# PLXNA1 – Plexin-A1, Bos taurus [E1BFR4]

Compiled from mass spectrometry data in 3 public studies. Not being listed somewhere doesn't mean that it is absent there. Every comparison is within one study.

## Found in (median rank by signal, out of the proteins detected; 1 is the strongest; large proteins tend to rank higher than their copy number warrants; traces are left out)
arcuate nucleus: #1100 of 4300 (1 study)
kidney: #3100 of 5200 (1 study)

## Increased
conventional differentiation medium vs undifferentiated myoblasts in myoblast medium — primary bovine myoblast lines derived from skeletal muscle and expanded in culture — 1.7× (n=2)